Zinc finger protein 345 (ZNF345) in Homo sapiens

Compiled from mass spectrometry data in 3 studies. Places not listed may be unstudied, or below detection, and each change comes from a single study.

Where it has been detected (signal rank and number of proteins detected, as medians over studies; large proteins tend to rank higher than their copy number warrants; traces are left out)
- blastocyst: no. 800 of 5800 (1 study)
- 2-cell embryo: no. 920 of 6100 (1 study)
- germinal vesicle oocytes: no. 1700 of 6000 (1 study)
- Merkel cell carcinoma xenograft tumor (Homo sapiens with Mus musculus): no. 6200 of 11000 (1 study)

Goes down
- induced hepatocytes differentiated from human iPSCs in culture vs human induced pluripotent stem cells; induced hepatocytes vs iPSCs, both control: 4.9× (n=5)